**Homo sapiens POLD4 DNA polymerase delta subunit 4**

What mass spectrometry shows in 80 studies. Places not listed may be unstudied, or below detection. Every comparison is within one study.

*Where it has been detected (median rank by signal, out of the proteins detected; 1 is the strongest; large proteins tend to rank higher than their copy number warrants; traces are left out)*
ileum [rank 520 of 3500 (1 study)]
bone marrow mesenchymal stromal cells [rank 740 of 5800 (1 study)]
SK-N-BE(2) cells [rank 1200 of 7600 (1 study)]
peripheral blood AML blasts [rank 1100 of 5500 (1 study)]
peripheral blood leukemia cells [rank 1200 of 5600 (3 studies, 1000 to 1900)]
NT2-D1 cells [rank 1100 of 4800 (1 study)]
jejunal enterocytes [rank 1500 of 6200 (1 study)]
SUM159PT cells [rank 1600 of 5400 (2 studies, 760 to 2300)]
mobilized peripheral blood CD34+ cells [rank 2000 of 8300 (1 study)]
jejunal enteroids [rank 1900 of 6700 (1 study)]
leukemic stem/progenitor cells [rank 2500 of 7800 (1 study)]
EBC-1 cells [rank 2200 of 5000 (2 studies, 770 to 3700)]
Ewing sarcoma cells [rank 2700 of 7300 (1 study)]
memory T cells [rank 2800 of 5500 (1 study)]
MDA-MB-231-LM2 cells [rank 3000 of 5600 (1 study)]
MV4-11 cells [rank 3300 of 6700 (4 studies, 1600 to 4800)]
MCF-7 cells [rank 3500 of 7700 (4 studies, 3100 to 5200)]
Ramos cells [rank 3400 of 6600 (1 study)]
BT-474 cells [rank 3400 of 5800 (2 studies, 3300 to 3500)]
A375 cells [rank 3900 of 7400 (2 studies, 3800 to 4000)]
A431 cells [rank 3000 of 4400 (1 study)]
T cells [rank 3300 of 5400 (1 study)]
MDA-MB-468 cells [rank 3500 of 5600 (1 study)]
MCF10A cells [rank 3500 of 5600 (1 study)]
A375R cells [rank 3500 of 5600 (1 study)]
OVCAR-8 cells [rank 3600 of 6000 (1 study)]
iPSC-derived macrophages [rank 4600 of 9100 (1 study)]
Burkitt lymphoma tumor [rank 3400 of 4900 (1 study)]
mammary xenograft tumor (Homo sapiens with Mus musculus) [rank 4500 of 8100 (1 study)]
HMy2.C1R cells [rank 4500 of 7700 (1 study)]
MOLM-13 cells [rank 3900 of 5800 (1 study)]
JJN-3 cells [rank 4700 of 8400 (1 study)]
T47D cells [rank 3900 of 5600 (1 study)]
pancreas [rank 4300 of 6200 (1 study)]
PC-3 cells [rank 5100 of 8300 (2 studies, 3900 to 6300)]
melanoma cells [rank 4900 of 7400 (1 study)]
MCF7 and T47D cells [rank 4900 of 7400 (1 study)]
OCI-Ly1 cells [rank 5100 of 7900 (1 study)]
prostate cancer cells [rank 5300 of 8400 (2 studies, 4000 to 6600)]
colon organoids [rank 5100 of 7500 (1 study)]
OPM-2 cells [rank 5300 of 8100 (1 study)]
HT-1080 cells [rank 5400 of 8200 (1 study)]
A549 cells [rank 5300 of 8000 (5 studies, 4000 to 5600)]
iPSC-derived cardiomyocytes [rank 6300 of 11000 (1 study)]
NCI-H929 cells [rank 5700 of 8500 (1 study)]
MDA-MB-231 cells [rank 6400 of 9400 (3 studies, 3100 to 6500)]

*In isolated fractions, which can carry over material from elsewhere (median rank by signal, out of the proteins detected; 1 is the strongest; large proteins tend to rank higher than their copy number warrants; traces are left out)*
MDA-MB-231 cells, cytosol [rank 260 of 4200 (1 study)]

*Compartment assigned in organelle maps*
nucleus [U2OS cells, NCI-H1568 cells, NCI-H1975 cells, NCI-H2009 cells]

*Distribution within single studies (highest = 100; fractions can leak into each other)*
MCF7 cells 100, HCC70 cells 75, HCC1937 cells 64, HCC1569 cells 61, down to HCC1954 cells 41
HCC1937 cells 100, MDA-MB-231 cells 69, SUM185PE cells 63, MDA-MB-468 cells 60, down to HCC1599 cells 37
RPMI-7951 cells 100, A375 cells 82, G-361 cells 49, SK-MEL-1 cells 41, down to SH-4 cells 31
COG-LL-394h cells 100, CCRF-SB cells 64, MHH-CALL-4 cells 62, COG-LL-356h cells 58, down to MOLT-17 cells 21
SNU-387 cells 100, HLE cells 42, HLF cells 40, Huh7 cells 36, down to HuH-1 cells 19
SNU-387 cells 100, HLE cells 43, HLF cells 40, Huh7 cells 37, down to PH5CH-LTm cells 9

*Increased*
vemurafenib (24 h) vs untreated, in human A375 melanoma cells: 2.3× (n=3)
BRAF-inhibitor-resistant A375R vs parental A375, both DMSO-treated, in BRAF-inhibitor-resistant human A375R melanoma cells selected with PLX4032 vs human A375 melanoma cells: 1.5× (n=4)
gefitinib (48 h) vs untreated, both with BCL6 siRNA, in human A431 epidermoid carcinoma cells: 1.4× (n=3)
EBV infection (4 days) vs uninfected, in primary B cells isolated from human peripheral blood and cultured: 1.5× (n=3)
EBV infection (7 days) vs uninfected, in primary B cells isolated from human peripheral blood and cultured: 1.7× (n=3)
YRDC knockdown vs control knockdown, both in high threonine medium, in human GSC456 glioblastoma stem cells: 2.3× (n=4)
auxin-induced UPF1 depletion (12 h) vs DMSO, in human HCT116 cells with auxin-inducible degron-tagged UPF1: 2.7× (n=3)
auxin-induced UPF1 depletion (15 h) vs DMSO, in human HCT116 cells with auxin-inducible degron-tagged UPF1: 2.9× (n=5)
auxin-induced UPF1 depletion (18 h) vs DMSO, in human HCT116 cells with auxin-inducible degron-tagged UPF1: 3.6× (n=5)
auxin-induced UPF1 depletion (24 h) vs DMSO, in human HCT116 cells with auxin-inducible degron-tagged UPF1: 4.8× (n=4)
chronic heat stress 39 °C for 1 day vs 37 °C, wild type, in human HEK293T cells: 2.4× (n=3)
chronic heat stress 39 °C for 4 days vs 37 °C, wild type, in human HEK293T cells: 2.6× (n=3)
chronic heat stress 39 °C for 1 day vs 37 °C, Hsp90α knockout, in human HEK293T cells: 2.9× (n=3)
chronic heat stress 39 °C for 4 days vs 37 °C, Hsp90α knockout, in human HEK293T cells: 5.3× (n=3)
chronic heat stress 39 °C for 4 days vs 37 °C, Hsp90β knockout, in human HEK293T cells: 2.4× (n=3)
MLN4924 vs DMSO in complete medium, in human HEK293T cells: 3.3× (n=4)
14 days on 2D polystyrene vs day 0, in CD34-positive hematopoietic stem cells from mobilized peripheral blood of healthy donors, expanded in vitro: 2.4× (n=4)
8 uM Bortezomib (4 h) vs untreated, proliferative cells, in human IMR90 lung fibroblasts: 2× (n=4)
8 uM Bortezomib (4 h) vs untreated, senescent cells, in human IMR90 lung fibroblasts: 1.9× (n=4)
day 4 of differentiation vs day 0 iPSCs, in human Ff-I01 iPSCs differentiated into hepatocyte-like cells in 2D culture: 5.3× (n=2)
day 7 of differentiation vs day 0 iPSCs, in human Ff-I01 iPSCs differentiated into hepatocyte-like cells in 2D culture: 4.5× (n=3)
day 9 of differentiation vs day 0 iPSCs, in human Ff-I01 iPSCs differentiated into hepatocyte-like cells in 2D culture: 2.6× (n=3)
day 11 of differentiation vs day 0 iPSCs, in human Ff-I01 iPSCs differentiated into hepatocyte-like cells in 2D culture: 3.4× (n=3)
day 13 of differentiation vs day 0 iPSCs, in human Ff-I01 iPSCs differentiated into hepatocyte-like cells in 2D culture: 2× (n=3)
pitavastatin (24 h) vs DMSO, in BRAF-inhibitor resistant cells, in human K029A melanoma cells: 2× (n=3)
chronic BRAF-inhibitor resistant vs parental, both DMSO-treated, in human K029A melanoma cells: 1.9× (n=3)
palbociclib (7 days) vs DMSO, in serum-containing medium, in human MDA-MB-231 breast cancer cells: 1.3× (n=2)
talazoparib (50 nM, 48 h) vs DMSO, in human MEL202 uveal melanoma cells with SF3B1 R625G mutation: 1.4× (n=3)
palbociclib (24 h) vs DMSO, in human MM.1S multiple myeloma cells: 1.3× (n=2)
RMC-7977 (24 h) vs DMSO, in human PANC-1 pancreatic cancer cells: 1.6× (n=3)

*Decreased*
riboflavin-deficient vs 1 µM riboflavin medium, 96 h, in human A375 melanoma cells: 1.7× (n=5)
riboflavin-deficient vs 1 µM riboflavin medium, 144 h, in human A375 melanoma cells: quantified only in riboflavin 144 h (n=5)
CR-1-31-B (10 nM, 36 h) vs DMSO, in human A375 melanoma cells: 1.5× (n=4)
CR-1-31-B (10 nM, 36 h) vs DMSO, in BRAF-inhibitor-resistant human A375R melanoma cells selected with PLX4032: 1.7× (n=4)
IFN-beta deltaS13 10x vs mock, in human A549 lung epithelial cells carrying an ISG15-promoter Renilla reporter (AIR cells): 1.5× (n=3)
6 h (S phase) vs 0 h after release from palbociclib arrest, in human hTERT-RPE-1 cells synchronised with palbociclib: 2.9× (n=2)
10 h (G2) vs 0 h after release from palbociclib arrest, in human hTERT-RPE-1 cells synchronised with palbociclib: 2.5× (n=2)
15 h (M/early G1) vs 0 h after release from palbociclib arrest, in human hTERT-RPE-1 cells synchronised with palbociclib: 1.3× (n=2)
10 mM FAC with copper vs untreated, in human Huh7 hepatoma cells: 1.7× (n=4)
pitavastatin plus GGPP vs pitavastatin alone, in BRAF-inhibitor resistant cells, in human K029A melanoma cells: 1.7× (n=3)
compound T (48 h) vs DMSO, in human LNCaP cells: 2× (n=3)
co-culture with neural progenitor cells vs spheroids alone, in human MCF-7 breast cancer cells FACS-sorted from 3D spheroids: 1.6× (n=4)
tamoxifen-resistant (TAMR) vs parental, both serum-starved and unstimulated, in human MCF7 breast cancer cells: quantified only in parental 0 min (n=3)
palbociclib (7 days) vs DMSO, serum-free medium for the last 24 h, in human MDA-MB-231 breast cancer cells: 1.4× (n=3)

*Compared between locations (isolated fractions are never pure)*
fibroblast-like synoviocytes vs mesenchymal stromal cells, in Homo sapiens: quantified only in MSC (n=5)

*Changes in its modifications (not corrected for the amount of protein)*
T8 phosphorylation (Q9HCU8): 10% serum (10 min) vs untreated, in human BT-474 cells: 3.1× higher (n=4)
T8 phosphorylation (Q9HCU8): 10% serum (10 min) vs untreated, in human cardiac myocytes (HCM) in culture: 38× higher (n=4)
T8 phosphorylation (Q9HCU8): 10% serum (10 min) vs untreated, in human ML-1 cells: 12× higher (n=4)